**Saccharomyces cerevisiae Glycerophosphocholine acyltransferase 1 (GPC1)**

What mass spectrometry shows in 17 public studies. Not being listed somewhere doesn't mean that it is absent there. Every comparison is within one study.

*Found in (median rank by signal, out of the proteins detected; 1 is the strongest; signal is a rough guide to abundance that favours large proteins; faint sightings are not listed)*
cultured cells — rank 2500 of 3900 (7 studies, 1600 to 2900)

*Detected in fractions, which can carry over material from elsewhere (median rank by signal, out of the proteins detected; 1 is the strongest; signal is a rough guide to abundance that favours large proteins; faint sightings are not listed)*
cultured cells, ER membranes, Rtn1 immunoisolation — rank 430 of 2300 (1 study)
cultured cells, ER membranes, Elo3 immunoisolation — rank 420 of 2100 (1 study)

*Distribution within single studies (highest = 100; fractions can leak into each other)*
fractions of cultured cells: ER membranes, Rtn1 immunoisolation 100, carbonate-washed membranes 15, crude membranes 7, whole 4

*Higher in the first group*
wild-type Saccharomyces cerevisiae cells grown in SCD medium; tunicamycin (4 h) vs untreated: 16x (n=4)
wild-type Saccharomyces cerevisiae cells grown in SCD medium; tunicamycin (2 h) vs untreated: 2.6x (n=4)
wild-type Saccharomyces cerevisiae cells grown in SCD medium; rpn4 deletion vs wild type, both untreated: 2.6x (n=4)
wild-type Saccharomyces cerevisiae cells grown in SCD medium; tunicamycin (4 h) vs untreated, in rpn4 deletion cells: 3.2x (n=4)
whole-cell homogenate of Saccharomyces cerevisiae (strain SSY122) cells grown in SCD medium; 8 mM DTT (2 h) vs untreated: 2.1x (n=3)
whole-cell homogenate of Saccharomyces cerevisiae (strain SSY122) cells grown in SCD medium; 2 ug/ml tunicamycin (3 h) vs untreated: 2.4x (n=3)
mitochondria isolated from Saccharomyces cerevisiae YPH499 cells; 37 °C vs 23 °C in wild type: 1.9x (n=4)

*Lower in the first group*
Saccharomyces cerevisiae chemostat cultures at dilution rate 0.2 per hour; nitrogen limitation (C/N 50) vs carbon limitation: 1.3x (n=2)
Saccharomyces cerevisiae W303-derived yeast cells; atg13 deletion vs wild type, both under nitrogen starvation: 1.7x (n=3)
clarified lysate of Saccharomyces cerevisiae BY4742 cells from log-phase culture; desiccated and rehydrated soluble fraction vs total lysate: quantified only in total lysate (n=3)

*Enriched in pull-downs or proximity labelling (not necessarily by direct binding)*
anti-GFP pull-downs from rapamycin-treated Saccharomyces cerevisiae cells; eGFP-Atg8 pull-down (wild-type Ede1) vs untagged control: 2.6x (n=4)

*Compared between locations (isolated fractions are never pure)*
Saccharomyces cerevisiae cells expressing Elo3 bait grown in SCD complete medium; Elo3-isolated ER membranes vs whole cell lysate: 59x higher (n=3)
Saccharomyces cerevisiae cells expressing Rtn1 bait grown in SCD complete medium; Rtn1-isolated ER membranes vs whole cell lysate: 54x higher (n=3)

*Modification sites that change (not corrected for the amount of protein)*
S398 phosphorylation (P48236): Saccharomyces cerevisiae wild-type cells grown in synthetic dextrose complete medium; nitrogen starvation vs exponential growth, wild type: 1.5x lower (n=6)
S403 phosphorylation (P48236): Saccharomyces cerevisiae cells grown in synthetic dextrose complete medium; rapamycin for 1 h vs untreated, in npr1 deletion cells: 1.8x higher (n=3)
S406 phosphorylation (P48236): Saccharomyces cerevisiae wild-type cells grown in synthetic dextrose complete medium; nitrogen starvation vs exponential growth, wild type: 1.8x lower (n=6)
S78 phosphorylation (P48236): Saccharomyces cerevisiae cells grown in synthetic dextrose complete medium; rim15 deletion vs wild type, both treated with rapamycin for 1 h: 5.2x higher (n=3)
S78 phosphorylation (P48236): Saccharomyces cerevisiae BY4741 cells; starvation vs exponential growth: 9.2x higher (n=2)